**leucyl-tRNA synthetase b (larsb), Danio rerio**

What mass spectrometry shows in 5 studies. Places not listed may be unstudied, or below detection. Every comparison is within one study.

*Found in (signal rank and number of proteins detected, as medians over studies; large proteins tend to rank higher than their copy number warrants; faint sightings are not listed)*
  liver  rank 870 of 5200 (1 study)
  larval trunk  rank 1100 of 5700 (1 study)
  embryo  rank 2000 of 7700 (1 study)
  endothelial cells  rank 1100 of 2000 (1 study)
  atrium  rank 1800 of 5300 (1 study)
  ventricle  rank 1800 of 5000 (1 study)